**HAUS6 HAUS augmin like complex subunit 6 in Chlorocebus sabaeus**

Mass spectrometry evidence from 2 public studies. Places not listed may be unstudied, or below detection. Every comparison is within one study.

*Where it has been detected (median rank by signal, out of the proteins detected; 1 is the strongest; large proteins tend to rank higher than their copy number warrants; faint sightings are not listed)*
Vero E6 cells (Chlorocebus sabaeus with Severe acute respiratory syndrome coronavirus 2); rank 2100 of 4300 (1 study)
Vero E6 cells; rank 2400 of 4000 (1 study)
COS-7 cells; rank 4400 of 7900 (1 study)